**Homo sapiens CELA2B – Chymotrypsin-like elastase family member 2B [P08218]**

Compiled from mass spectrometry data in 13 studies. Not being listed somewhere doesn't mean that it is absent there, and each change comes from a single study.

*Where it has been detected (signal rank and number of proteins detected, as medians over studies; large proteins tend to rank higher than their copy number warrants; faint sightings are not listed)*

  semen — rank 250 of 1800 (1 study)
  exocrine pancreas — rank 640 of 5800 (2 studies, 450 to 840)
  stool — rank 160 of 370 (1 study)
  exocrine pancreas parenchyma — rank 900 of 2500 (1 study)
  pancreas — rank 960 of 2600 (5 studies, 11 to 1700)
  pancreatic islets — rank 1700 of 4700 (1 study)
  pancreatic stroma — rank 1200 of 2000 (1 study)
  pancreatic tumor — rank 3300 of 8200 (2 studies, 2500 to 4200)

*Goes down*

  neoplastic parenchyma vs histologically healthy acinar parenchyma, in microdissected parenchymal regions of pancreas from pancreatic ductal adenocarcinoma patients: 21-fold (n=9)
  acinar cell carcinoma vs normal, in formalin-fixed paraffin-embedded pancreas tissue from people: 7.7-fold (n=9)
  pancreatoblastoma vs normal, in formalin-fixed paraffin-embedded pancreas tissue from people: 15-fold (n=9)
  pancreatic ductal adenocarcinoma vs normal, in formalin-fixed paraffin-embedded pancreas tissue from people: 4.7-fold (n=9)

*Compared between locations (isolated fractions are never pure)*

  ductal organoids vs exocrine tissue, in Homo sapiens: quantified only in Exocrine tissue (n=2)
  islets vs exocrine tissue, non-pregnant, in Homo sapiens: 8.5-fold lower (n=6)